# Calcineurin subunit B (PF3D7_1451700) in Plasmodium falciparum [Q8IKV9]

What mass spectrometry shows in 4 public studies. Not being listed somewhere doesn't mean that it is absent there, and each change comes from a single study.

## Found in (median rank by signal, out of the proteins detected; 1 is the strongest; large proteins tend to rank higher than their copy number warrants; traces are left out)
  stage V gametocytes; #290 of 2300 (1 study)
  cultured cells; #1700 of 3800 (2 studies, 1300 to 2100)
  asexual blood stage (Plasmodium falciparum with Homo sapiens); #3000 of 5900 (1 study)
  gametocytes; #3300 of 4700 (1 study)

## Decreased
  GD1 knockout vs wild type, day 3, in Plasmodium falciparum gametocytes in cultured human red blood cells: 1.7x (n=5)
  DPL deletion vs wild type, day 9, in Plasmodium falciparum IGP2 gametocytes in cultured human red blood cells: 1.8x (n=4)